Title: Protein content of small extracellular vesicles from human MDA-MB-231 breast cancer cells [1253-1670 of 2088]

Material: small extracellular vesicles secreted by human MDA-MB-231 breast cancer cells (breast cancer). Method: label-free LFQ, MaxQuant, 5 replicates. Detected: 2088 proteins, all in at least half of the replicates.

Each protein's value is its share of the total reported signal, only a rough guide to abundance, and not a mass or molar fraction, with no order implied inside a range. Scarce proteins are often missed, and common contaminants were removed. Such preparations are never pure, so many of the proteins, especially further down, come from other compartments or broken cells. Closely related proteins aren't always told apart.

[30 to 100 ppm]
gene	protein_name	usual_location
AAMDC	Mth938 domain-containing protein	cytoplasm
ABCA1	Phospholipid-transporting ATPase ABCA1	cell membrane and endosome
ABHD14B	Putative protein-lysine deacylase ABHD14B	cytoplasm and nucleus
ACAT1	Acetyl-CoA acetyltransferase, mitochondrial	mitochondrion
ACO2	Aconitate hydratase, mitochondrial	mitochondrion
ACP1	Low molecular weight phosphotyrosine protein phosphatase	cytoplasm
ACSS2	Acetyl-coenzyme A synthetase, cytoplasmic	cytoplasm and cytosol
ACTL6A	Actin-like protein 6A	nucleus
ACTR1B	Beta-centractin	cytoplasm and cytoskeleton
ACYP1	Acylphosphatase-1	
ADCY9	Adenylate cyclase type 9	cell membrane
ADGRL2	Adhesion G protein-coupled receptor L2	postsynaptic cell membrane
ADI1	Acireductone dioxygenase	cytoplasm and nucleus
ADIRF	Adipogenesis regulatory factor	nucleus
AIMP2	Aminoacyl tRNA synthase complex-interacting multifunctional protein 2	cytoplasm and cytosol
AIP	AH receptor-interacting protein	cytoplasm
AK2	Adenylate kinase 2, mitochondrial	mitochondrion
ALDH3B1	Aldehyde dehydrogenase family 3 member B1	cell membrane
AMPD2	AMP deaminase 2	
ANXA8L1	Annexin A8-like protein 1	
AP1S1	AP-1 complex subunit sigma-1A	Golgi and cytoplasmic vesicle membrane
AP3D1	AP-3 complex subunit delta-1	cytoplasm and Golgi
AP3M1	AP-3 complex subunit mu-1	Golgi and cytoplasmic vesicle membrane
APPL1	DCC-interacting protein 13-alpha	early endosome membrane and nucleus
ARAF	Serine/threonine-protein kinase A-Raf	
ARFIP1	Arfaptin-1	Golgi
ARHGAP1	Rho GTPase-activating protein 1	cytoplasm
ARHGAP17	Rho GTPase-activating protein 17	membrane and cytoplasm
ARHGAP18	Rho GTPase-activating protein 18	cytoplasm
ARHGAP29	Rho GTPase-activating protein 29	
ARHGEF1	Rho guanine nucleotide exchange factor 1	cytoplasm and membrane
ARHGEF2	Rho guanine nucleotide exchange factor 2	cytoplasm and cytoskeleton
ARL2	ADP-ribosylation factor-like protein 2	mitochondrion and cytoplasm
ARL6IP5	PRA1 family protein 3	endoplasmic reticulum and cell membrane
ARRB1	Beta-arrestin-1	cytoplasm and nucleus
ASNS	Asparagine synthetase [glutamine-hydrolyzing]	
ATG3	Ubiquitin-like-conjugating enzyme ATG3	cytoplasm
ATOX1	Copper transport protein ATOX1	
ATP2A2	Sarcoplasmic/endoplasmic reticulum calcium ATPase 2	endoplasmic reticulum and sarcoplasmic reticulum membrane
ATP6V1E1	V-type proton ATPase subunit E 1	apical cell membrane and cytoplasmic vesicle
ATRN	Attractin	cell membrane and secreted
ATXN10	Ataxin-10	cytoplasm and perinuclear region
B2R6D4	Phosphomannomutase	
B2RDE8	cDNA, FLJ96580, highly similar to Homo sapiens hepatoma-derived growth factor (high-mobility group protein 1-like) (HDGF), mRNA	
BAG3	BAG family molecular chaperone regulator 3	nucleus and cytoplasm
BAIAP2L1	BAR/IMD domain-containing adapter protein 2-like 1	cytoplasm and cytoskeleton
BCAM	Basal cell adhesion molecule	cell membrane
BDH2	Dehydrogenase/reductase SDR family member 6	cytoplasm
BIN1	Myc box-dependent-interacting protein 1	nucleus and cytoplasm
BOLA2	BolA-like protein 2	cytoplasm and nucleus
BRK1	Protein BRICK1	cytoplasm and cytoskeleton
BTN3A2	Butyrophilin subfamily 3 member A2	cell membrane
BUB3	Mitotic checkpoint protein BUB3	nucleus and chromosome
BZW2	eIF5-mimic protein 1	cytoplasm
C11orf54	Ester hydrolase C11orf54	nucleus and cytoplasm
C1QBP	Complement component 1 Q subcomponent-binding protein, mitochondrial	mitochondrion and nucleus
C2CD5	C2 domain-containing protein 5	cytoplasmic vesicle membrane and cytoplasm
CA9	Carbonic anhydrase 9	nucleus and nucleolus
CAP2	Adenylyl cyclase-associated protein 2	cell membrane
CAPRIN1	Caprin-1	cytoplasm and cytoplasmic ribonucleoprotein granule
CARHSP1	Calcium-regulated heat-stable protein 1	cytoplasm and p-body
CARM1	Histone-arginine methyltransferase CARM1	nucleus and cytoplasm
CAT	Catalase	peroxisome
CAVIN2	Caveolae-associated protein 2	cytoplasm and cytosol
CCNYL1	Cyclin-Y-like protein 1	cell membrane
CCS	Copper chaperone for superoxide dismutase	cytoplasm
CD2AP	CD2-associated protein	cytoplasm and cytoskeleton
CDC42BPB	Serine/threonine-protein kinase MRCK beta	cytoplasm and cell membrane
CDCA3	Cell division cycle-associated protein 3	cytoplasm and cytosol
CHMP2B	Charged multivesicular body protein 2b	cytoplasm and cytosol
CHMP4A	Charged multivesicular body protein 4a	cytoplasmic vesicle membrane and late endosome membrane
CHORDC1	Cysteine and histidine-rich domain-containing protein 1	
CIAO1	Probable cytosolic iron-sulfur protein assembly protein CIAO1	cytoplasm
CKAP4	Cytoskeleton-associated protein 4	endoplasmic reticulum and cell membrane
CKAP5	Cytoskeleton-associated protein 5	cytoplasm and cytoskeleton
CKB	Creatine kinase B-type	cytoplasm and cytosol
CLIC6	Chloride intracellular channel protein 6	cytoplasm and cell membrane
CLIP1	CAP-Gly domain-containing linker protein 1	cytoplasm and cytoskeleton
CNNM3	Metal transporter CNNM3	cell membrane
CNNM4	Metal transporter CNNM4	cell membrane
CNOT1	CCR4-NOT transcription complex subunit 1	cytoplasm and p-body
COPE	Coatomer subunit epsilon	cytoplasm and Golgi
COPS2	COP9 signalosome complex subunit 2	cytoplasm and nucleus
COPS5	COP9 signalosome complex subunit 5	cytoplasm and cytosol
COPS6	COP9 signalosome complex subunit 6	nucleus and cytoplasm
COPS8	COP9 signalosome complex subunit 8	cytoplasm and nucleus
CORO7	Coronin-7	Golgi and cytoplasmic vesicle
CPM	Carboxypeptidase M	cell membrane
CPOX	Oxygen-dependent coproporphyrinogen-III oxidase, mitochondrial	mitochondrion
CS	Citrate synthase, mitochondrial	mitochondrion
CSNK2B	Casein kinase II subunit beta	nucleus
CSPG4	Chondroitin sulfate proteoglycan 4	cell membrane and apical cell membrane
CTDSP1	Carboxy-terminal domain RNA polymerase II polypeptide A small phosphatase 1	nucleus
CTDSPL	CTD small phosphatase-like protein	nucleus
CTTN	Src substrate cortactin	cytoplasm and cytoskeleton
CUL2	Cullin-2	nucleus
CUL3	Cullin-3	nucleus and Golgi
CUL4B	Cullin-4B	cytoplasm and nucleus
CYCS	Cytochrome c	mitochondrion
DCTD	Deoxycytidylate deaminase	
DCTN4	Dynactin subunit 4	cytoplasm and cytoskeleton
DCTN5	Dynactin subunit 5	cytoplasm and cytoskeleton
DCUN1D3	DCN1-like protein 3	cell membrane and cytoplasm
DDX1	ATP-dependent RNA helicase DDX1	nucleus and cytoplasm
DDX17	Probable ATP-dependent RNA helicase DDX17	nucleus and nucleolus
DERA	Deoxyribose-phosphate aldolase	cytoplasm and cytoplasmic granule
DHX9	ATP-dependent RNA helicase A	nucleus and nucleoplasm
DKK1	Dickkopf-related protein 1	secreted
DLG3	Disks large homolog 3	
DLGAP4	Disks large-associated protein 4	membrane
DNAJC7	DnaJ homolog subfamily C member 7	cytoplasm and nucleus
DNASE1L1	Deoxyribonuclease-1-like 1	endoplasmic reticulum
DNPEP	Aspartyl aminopeptidase	cytoplasm
DOCK7	Dedicator of cytokinesis protein 7	cell projection and axon
DRG1	Developmentally-regulated GTP-binding protein 1	nucleus and cytoplasm
DTYMK	Thymidylate kinase	
DUSP3	Dual specificity protein phosphatase 3	nucleus and cytoplasm
DYNC1LI1	Cytoplasmic dynein 1 light intermediate chain 1	cytoplasm and chromosome
DYNLL2	Dynein light chain 2, cytoplasmic	cytoplasm and cytoskeleton
ECPAS	Proteasome adapter and scaffold protein ECM29	endoplasmic reticulum and endosome
EEF1E1	Eukaryotic translation elongation factor 1 epsilon-1	cytoplasm and cytosol
EHBP1	EH domain-binding protein 1	cytoplasm and membrane
EHBP1L1	EH domain-binding protein 1-like protein 1	endosome
EIF1	Eukaryotic translation initiation factor 1	cytoplasm
EIF2A	Eukaryotic translation initiation factor 2A	
EIF2B1	Translation initiation factor eIF2B subunit alpha	cytoplasm and cytosol
EIF3G	Eukaryotic translation initiation factor 3 subunit G	cytoplasm and nucleus
EIF3J	Eukaryotic translation initiation factor 3 subunit J	cytoplasm
EIF3M	Eukaryotic translation initiation factor 3 subunit M	cytoplasm
EIF4A3	Eukaryotic initiation factor 4A-III	nucleus and cytoplasm
EIF4B	Eukaryotic translation initiation factor 4B	
EIF4G2	Eukaryotic translation initiation factor 4 gamma 2	
ELAVL1	ELAV-like protein 1	cytoplasm and nucleus
ELMO2	Engulfment and cell motility protein 2	cytoplasm and cytosol
EML2	Echinoderm microtubule-associated protein-like 2	cytoplasm and cytoskeleton
ENAH	Protein enabled homolog	cytoplasm and cytoskeleton
ERBB2	Receptor tyrosine-protein kinase erbB-2	cell membrane and cell projection
ERH	Enhancer of rudimentary homolog	nucleus
ERLIN1	Erlin-1	endoplasmic reticulum
ERO1A	ERO1-like protein alpha	endoplasmic reticulum and Golgi
ERP44	Endoplasmic reticulum resident protein 44	endoplasmic reticulum
EXOC2	Exocyst complex component 2	midbody and midbody ring
EXOC5	Exocyst complex component 5	cytoplasm and midbody
EXOC7	Exocyst complex component 7	cytoplasm and cytosol
EXT1	Exostosin-1	Golgi and endoplasmic reticulum
EXT2	Exostosin-2	Golgi and endoplasmic reticulum
F2R	Proteinase-activated receptor 1	cell membrane
FAH	Fumarylacetoacetase	
FAM234A	Protein FAM234A	membrane
FARSB	Phenylalanine--tRNA ligase beta subunit	cytoplasm
FAT4	Protocadherin Fat 4	membrane
FLII	Protein flightless-1 homolog	nucleus and cytoplasm
FN3KRP	Ketosamine-3-kinase	
FNBP1	Formin-binding protein 1	cytoplasm and cytoskeleton
FOLR1	Folate receptor alpha	cell membrane and apical cell membrane
FRK	Tyrosine-protein kinase FRK	cytoplasm and nucleus
FST	Follistatin	secreted and nucleus
FUS	RNA-binding protein FUS	nucleus
GAPVD1	GTPase-activating protein and VPS9 domain-containing protein 1	membrane and endosome
GBP2	Guanylate-binding protein 2	cytoplasmic vesicle membrane and Golgi
GGCT	Gamma-glutamylcyclotransferase	
GLG1	Golgi apparatus protein 1	Golgi and cytoplasm
GLIPR1	Glioma pathogenesis-related protein 1	membrane
GMDS	GDP-mannose 4,6 dehydratase	
GMPPA	Mannose-1-phosphate guanylyltransferase regulatory subunit alpha	cytoplasm
GMPPB	Mannose-1-phosphate guanylyltransferase catalytic subunit beta	cytoplasm
GMPR2	GMP reductase 2	
GNA12	Guanine nucleotide-binding protein subunit alpha-12	cell membrane and lateral cell membrane
GNE	Bifunctional UDP-N-acetylglucosamine 2-epimerase/N-acetylmannosamine kinase	cytoplasm and cytosol
GOLGB1	Golgin subfamily B member 1	Golgi
GORASP2	Golgi reassembly-stacking protein 2	Golgi and endoplasmic reticulum
GPC1	Glypican-1	cell membrane and endosome
GPC6	Glypican-6	cell membrane and secreted
GPRC5B	G-protein coupled receptor family C group 5 member B	cell membrane and cytoplasmic vesicle membrane
GPS1	COP9 signalosome complex subunit 1	cytoplasm and nucleus
GRK6	G protein-coupled receptor kinase 6	membrane
GSTZ1	Maleylacetoacetate isomerase	cytoplasm
HAGH	Hydroxyacylglutathione hydrolase, mitochondrial	mitochondrion and cytoplasm
HEBP2	Heme-binding protein 2	cytoplasm and mitochondrion
HFE	Hereditary hemochromatosis protein	cell membrane
HNRNPU	Heterogeneous nuclear ribonucleoprotein U	nucleus and chromosome
HRH1	Histamine H1 receptor	cell membrane
HSD17B10	3-hydroxyacyl-CoA dehydrogenase type-2	mitochondrion
HSPBP1	Hsp70-binding protein 1	
HSPD1	60 kDa heat shock protein, mitochondrial	mitochondrion
HSPE1-MOB4	10 kDa heat shock protein, mitochondrial	
HYCC1	Hyccin	cytoplasm and cytosol
HYOU1	Hypoxia up-regulated protein 1	endoplasmic reticulum
IDE	Insulin-degrading enzyme	cytoplasm and cytosol
IDI1	Isopentenyl-diphosphate Delta-isomerase 1	peroxisome
IFI35	Interferon-induced 35 kDa protein	cytoplasm and nucleus
IFIT1	Antiviral innate immune response effector IFIT1	cytoplasm
IKBIP	Inhibitor of nuclear factor kappa-B kinase-interacting protein	endoplasmic reticulum
ILF2	Interleukin enhancer-binding factor 2	nucleus and nucleolus
IMPA1	Inositol monophosphatase 1	cytoplasm
INPP5A	Inositol polyphosphate-5-phosphatase A	cell membrane and cell projection
IPO9	Importin-9	cytoplasm and nucleus
ITCH	E3 ubiquitin-protein ligase Itchy homolog	cell membrane and cytoplasm
ITM2B	Integral membrane protein 2B	Golgi and cell membrane
JPT2	Jupiter microtubule associated homolog 2	cytoplasm and nucleus
KARS1	Lysine--tRNA ligase	cytoplasm and cytosol
KHSRP	Far upstream element-binding protein 2	nucleus and cytoplasm
KPNA6/KPNA5	Importin subunit alpha-7	
KRIT1	Krev interaction trapped protein 1	cytoplasm and cytoskeleton
KYAT3	Kynurenine--oxoglutarate transaminase 3	
LAMA4	Laminin subunit alpha-4	secreted and extracellular space
LANCL1	Glutathione S-transferase LANCL1	cytoplasm and cell membrane
LANCL2	LanC-like protein 2	nucleus and cytoplasm
LIMA1	LIM domain and actin-binding protein 1	cytoplasm and cell junction
LIX1L	LIX1-like protein	
LRRC59	Leucine-rich repeat-containing protein 59	microsome membrane and endoplasmic reticulum
LRRC8E	Volume-regulated anion channel subunit LRRC8E	cell membrane and endoplasmic reticulum
LRSAM1	E3 ubiquitin-protein ligase LRSAM1	cytoplasm
LXN	Latexin	cytoplasm
LYPLA1	Acyl-protein thioesterase 1	cytoplasm and cell membrane
LZTFL1	Leucine zipper transcription factor-like protein 1	cytoplasm
M6PR	Cation-dependent mannose-6-phosphate receptor	lysosome
MAP1LC3B/MAP1LC3B2/MAP1LC3A	Microtubule-associated protein 1 light chain 3 beta	cytoplasmic vesicle and autophagosome membrane
MAP4	Microtubule-associated protein 4	cytoplasm and cytoskeleton
MAPK14	Mitogen-activated protein kinase 14	cytoplasm and nucleus
MAPKAPK2	MAP kinase-activated protein kinase 2	cytoplasm and nucleus
MARK2	Serine/threonine-protein kinase MARK2	cell membrane and cytoplasm
MARS1	Methionine--tRNA ligase, cytoplasmic	cytoplasm and cytosol
MBOAT7	Membrane-bound acylglycerophosphatidylinositol O-acyltransferase MBOAT7	endoplasmic reticulum
MBP	Myelin basic protein	myelin membrane and nucleus
MET	Hepatocyte growth factor receptor	membrane and secreted
METAP1	Methionine aminopeptidase 1	cytoplasm
MGRN1	E3 ubiquitin-protein ligase MGRN1	early endosome and cytoplasm
MINDY1	Ubiquitin carboxyl-terminal hydrolase MINDY-1	
MPI	Mannose-6-phosphate isomerase	cytoplasm
MTMR1	Phosphatidylinositol-3-phosphate phosphatase MTMR1	cell membrane and cytoplasm
MYH10	Myosin-10	cell projection and lamellipodium
MYO10	Unconventional myosin-X	cytoplasm and cytosol
NAE1	NEDD8-activating enzyme E1 regulatory subunit	cell membrane
NCEH1	Neutral cholesterol ester hydrolase 1	cell membrane and microsome
NCS1	Neuronal calcium sensor 1	Golgi and postsynaptic density
NECAP2	Adaptin ear-binding coat-associated protein 2	cytoplasmic vesicle and clathrin-coated vesicle membrane
NEDD4L	E3 ubiquitin-protein ligase NEDD4-like	cytoplasm and Golgi
NFKB2	Nuclear factor NF-kappa-B p100 subunit	nucleus and cytoplasm
NIT1	Deaminated glutathione amidase	mitochondrion and cytoplasm
NMI	N-myc-interactor	cytoplasm and nucleus
NMT1	Glycylpeptide N-tetradecanoyltransferase 1	cytoplasm and cytosol
NOL3	Nucleolar protein 3	nucleus and nucleolus
NOTCH1	Neurogenic locus notch homolog protein 1	cell membrane and late endosome membrane
NPLOC4	Nuclear protein localization protein 4 homolog	cytoplasm and cytosol
NSF	Vesicle-fusing ATPase	cytoplasm
NTN4	Netrin-4	secreted and extracellular space
NUCKS1	Nuclear ubiquitous casein and cyclin-dependent kinase substrate 1	nucleus and chromosome
NUDCD1	NudC domain-containing protein 1	cytoplasm and nucleus
NUMB	Protein numb homolog	cell membrane and endosome membrane
NXN	Nucleoredoxin	cytoplasm and cytosol
OPTN	Optineurin	cytoplasm and perinuclear region
OSBPL3	Oxysterol-binding protein-related protein 3	endoplasmic reticulum and cytoplasm
OSMR	Oncostatin-M-specific receptor subunit beta	membrane
P4HA1	Prolyl 4-hydroxylase subunit alpha-1	endoplasmic reticulum
PABPC4	Polyadenylate-binding protein 4	cytoplasm
PAG1	Phosphoprotein associated with glycosphingolipid-enriched microdomains 1	cell membrane
PAIP1	Polyadenylate-binding protein-interacting protein 1	cytoplasm
PAK4	Serine/threonine-protein kinase PAK 4	cytoplasm
PALLD	Palladin	cytoplasm and cytoskeleton
PBK	Lymphokine-activated killer T-cell-originated protein kinase	
PCYOX1	Prenylcysteine oxidase 1	lysosome
PEA15	Astrocytic phosphoprotein PEA-15	cytoplasm
PFAS	Phosphoribosylformylglycinamidine synthase	cytoplasm
PFDN1	Prefoldin subunit 1	
PFDN4	Prefoldin subunit 4	nucleus and cytoplasm
PFKM	ATP-dependent 6-phosphofructokinase, muscle type	cytoplasm
PGM3	Phosphoacetylglucosamine mutase	
PGRMC2	Membrane-associated progesterone receptor component 2	membrane and nucleus
PHLDA2	Pleckstrin homology-like domain family A member 2	cytoplasm and membrane
PIN1	Peptidyl-prolyl cis-trans isomerase NIMA-interacting 1	nucleus and cytoplasm
PIP4K2B	Phosphatidylinositol 5-phosphate 4-kinase type-2 beta	endoplasmic reticulum and cell membrane
PIP5K1C	Phosphatidylinositol 4-phosphate 5-kinase type-1 gamma	cell membrane and endomembrane system
PKN1	Serine/threonine-protein kinase N1	cytoplasm and nucleus
PKN2	Serine/threonine-protein kinase N2	cytoplasm and nucleus
PKP3	Plakophilin-3	nucleus and cell junction
PLAA	Phospholipase A-2-activating protein	nucleus and cytoplasm
PLCD3	1-phosphatidylinositol 4,5-bisphosphate phosphodiesterase delta-3	membrane and cytoplasm
PLD1	Phospholipase D1	cytoplasm and perinuclear region
PLD3	5'-3' exonuclease PLD3	endoplasmic reticulum and lysosome
PLPP1	Phospholipid phosphatase 1	cell membrane and apical cell membrane
PLPP3	Phospholipid phosphatase 3	cell membrane and basolateral cell membrane
PLS1	Plastin-1	cytoplasm and cell projection
PLSCR1	Phospholipid scramblase 1	cell membrane and nucleus
PLXND1	Plexin-D1	cell membrane and cell projection
POSTN	Periostin	Golgi and secreted
PPA2	Inorganic pyrophosphatase 2, mitochondrial	mitochondrion
PPAT	Amidophosphoribosyltransferase	
PPCS	Phosphopantothenate--cysteine ligase	
PPFIA1	Liprin-alpha-1	cytoplasm and cell cortex
PPIH	Peptidyl-prolyl cis-trans isomerase H	nucleus and cytoplasm
PPM1B	Protein phosphatase 1B	cytoplasm and cytosol
PPME1	Protein phosphatase methylesterase 1	
PPP1R12A	Protein phosphatase 1 regulatory subunit 12A	cytoplasm and cytoskeleton
PPP2R5E	Serine/threonine-protein phosphatase 2A 56 kDa regulatory subunit epsilon isoform	cytoplasm
PPP5C	Serine/threonine-protein phosphatase 5	nucleus and cytoplasm
PPP6C	Serine/threonine-protein phosphatase 6 catalytic subunit	mitochondrion and cytoplasm
PRDX3	Thioredoxin-dependent peroxide reductase, mitochondrial	mitochondrion and cytoplasm
PRKACA	cAMP-dependent protein kinase catalytic subunit alpha	cytoplasm and cell membrane
PRMT5	Protein arginine N-methyltransferase 5	cytoplasm and nucleus
PSMB10	Proteasome subunit beta type-10	cytoplasm and nucleus
PSMD9	26S proteasome non-ATPase regulatory subunit 9	
PSPH	Phosphoserine phosphatase	cytoplasm and cytosol
PTPN12	Tyrosine-protein phosphatase non-receptor type 12	cytoplasm and cell junction
PTPN23	Tyrosine-protein phosphatase non-receptor type 23	nucleus and cytoplasm
PTPRF	Receptor-type tyrosine-protein phosphatase F	membrane
PURB	Transcriptional regulator protein Pur-beta	nucleus
PYCR3	Pyrroline-5-carboxylate reductase 3	cytoplasm
QSOX1	Sulfhydryl oxidase 1	Golgi and secreted
RAB11FIP5	Rab11 family-interacting protein 5	cytoplasm and recycling endosome membrane
RAB12	Ras-related protein Rab-12	recycling endosome membrane and lysosome
RAB31	Ras-related protein Rab-31	Golgi and early endosome
RAB32/RAB38	Ras-related protein Rab-32	mitochondrion and cytoplasmic vesicle
RAB3D	Ras-related protein Rab-3D	cell membrane
RAB4A	Ras-related protein Rab-4A	membrane and cytoplasm
RAPH1	Ras-associated and pleckstrin homology domains-containing protein 1	cell membrane and cell projection
RASA1	Ras GTPase-activating protein 1	cytoplasm
RASA2	Ras GTPase-activating protein 2	cytoplasm and perinuclear region
RBX1	E3 ubiquitin-protein ligase RBX1	cytoplasm and nucleus
RGS20	Regulator of G-protein signaling 20	membrane and nucleus
RIPOR1	Rho family-interacting cell polarization regulator 1	cytoplasm and Golgi
RND3	Rho-related GTP-binding protein RhoE	Golgi
RNF149	E3 ubiquitin-protein ligase RNF149	membrane
RNF7	RING-box protein 2	cytoplasm and nucleus
ROCK1	Rho-associated protein kinase 1	cytoplasm and cytoskeleton
RPN1	Dolichyl-diphosphooligosaccharide--protein glycosyltransferase subunit 1	endoplasmic reticulum and melanosome
RPN2	Dolichyl-diphosphooligosaccharide--protein glycosyltransferase subunit 2	endoplasmic reticulum
RPS6KA3	Ribosomal protein S6 kinase alpha-3	nucleus and cytoplasm
RTRAF	RNA transcription, translation and transport factor protein	nucleus and cytoplasm
SAR1A	Small COPII coat GTPase SAR1A	endoplasmic reticulum and Golgi
SEC24C	Protein transport protein Sec24C	cytoplasmic vesicle and copii-coated vesicle membrane
SEPTIN8	Septin-8	cytoplasm and cytoskeleton
SERINC1	Serine incorporator 1	endoplasmic reticulum
SGTA	Small glutamine-rich tetratricopeptide repeat-containing protein alpha	cytoplasm and nucleus
SH3GLB1	Endophilin-B1	cytoplasm and Golgi
SH3GLB2	Endophilin-B2	cytoplasm
SH3KBP1	SH3 domain-containing kinase-binding protein 1	cytoplasm and cytoskeleton
SLC12A2	Solute carrier family 12 member 2	basolateral cell membrane
SLC12A7	Solute carrier family 12 member 7	cell membrane
SLC26A2	Sulfate transporter	cell membrane and apical cell membrane
SLC29A2	Equilibrative nucleoside transporter 2	apical cell membrane and basolateral cell membrane
SLC38A1	Sodium-coupled neutral amino acid symporter 1	cell membrane
SLC4A7	Sodium bicarbonate cotransporter 3	basolateral cell membrane and apical cell membrane
SLC5A3	Sodium/myo-inositol cotransporter	apical cell membrane and basolateral cell membrane
SLC7A6	Y+L amino acid transporter 2	cell membrane
SLC9A1	Sodium/hydrogen exchanger 1	cell membrane and basolateral cell membrane
SMAD1	Mothers against decapentaplegic homolog 1	cytoplasm and nucleus
SMC2	Structural maintenance of chromosomes protein 2	nucleus and cytoplasm
SMC3	Structural maintenance of chromosomes protein 3	nucleus and chromosome
SNRPA	U1 small nuclear ribonucleoprotein A	nucleus
SNRPD1	Small nuclear ribonucleoprotein Sm D1	cytoplasm and cytosol
SNRPD3	Small nuclear ribonucleoprotein Sm D3	cytoplasm and cytosol
SNTB2	Beta-2-syntrophin	membrane and cytoplasmic vesicle
SNX1	Sorting nexin-1	endosome membrane and Golgi
SNX3	Sorting nexin-3	early endosome and cytoplasmic vesicle
SNX9	Sorting nexin-9	cytoplasmic vesicle membrane and cell membrane
SPAG9	C-Jun-amino-terminal kinase-interacting protein 4	cytoplasm and perinuclear region
SPINT2	Kunitz-type protease inhibitor 2	cell membrane and cytoplasm
SPR	Sepiapterin reductase	cytoplasm
SPRED1	Sprouty-related, EVH1 domain-containing protein 1	cell membrane and membrane
SRP54	Signal recognition particle subunit SRP54	nucleus and cytoplasm
SRP68	Signal recognition particle subunit SRP68	cytoplasm and nucleus
SRP72	Signal recognition particle subunit SRP72	cytoplasm and endoplasmic reticulum
SRPK1	SRSF protein kinase 1	cytoplasm and nucleus
SRPX	Sushi repeat-containing protein SRPX	cell surface
SSC5D	Soluble scavenger receptor cysteine-rich domain-containing protein SSC5D	secreted and cytoplasm
SSR4	Translocon-associated protein subunit delta	endoplasmic reticulum
STAM2	Signal transducing adapter molecule 2	cytoplasm and early endosome membrane
STAMBP	STAM-binding protein	nucleus and membrane
STK26	Serine/threonine-protein kinase 26	cytoplasm and Golgi
TAOK3	Serine/threonine-protein kinase TAO3	cytoplasm and cell membrane
TARDBP	TAR DNA-binding protein 43	nucleus and cytoplasm
TBC1D10A	TBC1 domain family member 10A	cell projection and microvillus
TBC1D10B	TBC1 domain family member 10B	cytoplasm and cell membrane
TBC1D2	TBC1 domain family member 2A	cytoplasm and cytoplasmic vesicle
TBCD	Tubulin-specific chaperone D	cell junction and tight junction
TFPI	Tissue factor pathway inhibitor	secreted and microsome membrane
TGFBR2	TGF-beta receptor type-2	cell membrane and membrane raft
TIPRL	TIP41-like protein	cytoplasm
TMED10	Transmembrane emp24 domain-containing protein 10	endoplasmic reticulum and Golgi
TMEM106B	Transmembrane protein 106B	late endosome membrane and lysosome
TMEM33	Transmembrane protein 33	endoplasmic reticulum and melanosome
TMEM63B	Mechanosensitive cation channel TMEM63B	cell membrane and endoplasmic reticulum
TNFRSF10B	Tumor necrosis factor receptor superfamily member 10B	membrane
TOMM34	Mitochondrial import receptor subunit TOM34	cytoplasm and mitochondrion
TOP1	DNA topoisomerase 1	nucleus and nucleolus
TPD52	Tumor protein D52	
TRAPPC3	Trafficking protein particle complex subunit 3	Golgi and endoplasmic reticulum
TSN	Translin	cytoplasm and nucleus
TSNAX	Translin-associated protein X	cytoplasm and perinuclear region
TSPAN6	Tetraspanin-6	membrane
TTC7A	Tetratricopeptide repeat protein 7A	cytoplasm and cell membrane
TTC7B	Tetratricopeptide repeat protein 7B	cytoplasm and cytosol
TTLL12	Tubulin--tyrosine ligase-like protein 12	cytoplasm and midbody
TTYH3	Protein tweety homolog 3	cell membrane
TUFM	Elongation factor Tu, mitochondrial	mitochondrion
TYK2	Non-receptor tyrosine-protein kinase TYK2	
U2AF2	Splicing factor U2AF 65 kDa subunit	nucleus
UBE2C	Ubiquitin-conjugating enzyme E2 C	
UBE2I	SUMO-conjugating enzyme UBC9	nucleus and cytoplasm
UBE2K	Ubiquitin-conjugating enzyme E2 K	cytoplasm
UBQLN2	Ubiquilin-2	cytoplasm and nucleus
UBR4	E3 ubiquitin-protein ligase UBR4	cytoplasm and cytoskeleton
UBTD2	Ubiquitin domain-containing protein 2	cytoplasm
UFC1	Ubiquitin-fold modifier-conjugating enzyme 1	
UMPS	Uridine 5'-monophosphate synthase	
UROD	Uroporphyrinogen decarboxylase	cytoplasm and cytosol
VAMP7	Vesicle-associated membrane protein 7	cytoplasmic vesicle and secretory vesicle membrane
VPS4A	Vacuolar protein sorting-associated protein 4A	late endosome membrane and midbody
VPS4B	Vacuolar protein sorting-associated protein 4B	late endosome membrane
WASL	Actin nucleation-promoting factor WASL	cytoplasm and cytoskeleton
WDR44	WD repeat-containing protein 44	cytoplasm and cytosol
WDR77	Methylosome protein WDR77	nucleus and cytoplasm
XPO7	Exportin-7	cytoplasm and nucleus
XPOT	Exportin-T	nucleus and cytoplasm
XRCC5	X-ray repair cross-complementing protein 5	nucleus and nucleolus
XRCC6	X-ray repair cross-complementing protein 6	nucleus and chromosome
ZNF185	Zinc finger protein 185	cytoplasm and cytoskeleton